Arabidopsis thaliana Alpha/beta-Hydrolases superfamily protein (At5g25770) [AT5G25770]

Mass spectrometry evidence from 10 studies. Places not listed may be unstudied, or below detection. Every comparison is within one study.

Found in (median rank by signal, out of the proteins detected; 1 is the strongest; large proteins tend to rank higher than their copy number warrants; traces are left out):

- root	rank 2500 of 6600 (3 studies, 1200 to 3700)
- seed	rank 2800 of 7800 (1 study)
- seedling	rank 3500 of 5800 (3 studies, 3400 to 3900)

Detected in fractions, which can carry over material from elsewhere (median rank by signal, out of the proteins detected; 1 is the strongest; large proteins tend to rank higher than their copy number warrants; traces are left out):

- hypocotyl, cytosol	rank 840 of 2900 (1 study)

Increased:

- seeds of Arabidopsis thaliana accession Cvi-0 vs seeds of Arabidopsis thaliana accession Col-0 | Cvi-0 vs Col-0, imbibed seeds, monosomal fraction | 2.2-fold (n=3)
- Arabidopsis thaliana Col-0 plants | carbon starvation vs control with carbon | 4.3-fold (n=4)
- Arabidopsis thaliana Col-0 plants | nitrogen starvation vs control with nitrogen | 1.8-fold (n=4)
- Arabidopsis thaliana plants | carbon starvation vs control with carbon, in atg5 knockout | 3.9-fold (n=4)
- Arabidopsis thaliana plants | nitrogen starvation vs control with nitrogen, in atg5 knockout | 1.9-fold (n=4); this study has 3 more such comparisons

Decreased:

- whole seedlings of Arabidopsis thaliana Col-0 grown 3 days in the dark | 72 h white light vs 0 h (etiolated) | 1.7-fold (n=3)
- whole seedlings of Arabidopsis thaliana Col-0 grown 3 days in the dark | 96 h white light vs 0 h (etiolated) | 1.8-fold (n=3)